# hldE – Bifunctional protein HldE, Helicobacter pylori

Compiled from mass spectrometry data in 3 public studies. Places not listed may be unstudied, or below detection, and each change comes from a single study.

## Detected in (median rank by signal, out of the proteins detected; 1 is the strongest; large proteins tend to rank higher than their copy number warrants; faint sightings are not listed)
* cultured cells  #500 of 1100 (3 studies, 240 to 900)

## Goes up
* trypsin shaving vs no trypsin, 10 min, unfixed cells [shaving supernatant of live Helicobacter pylori strain J99 cells]: 1.5× (n=4)
* trypsin shaving vs no trypsin, 20 min, unfixed cells [shaving supernatant of live Helicobacter pylori strain J99 cells]: 1.6× (n=4)
* trypsin shaving vs no trypsin, 30 min, unfixed cells [shaving supernatant of live Helicobacter pylori strain J99 cells]: 1.7× (n=4)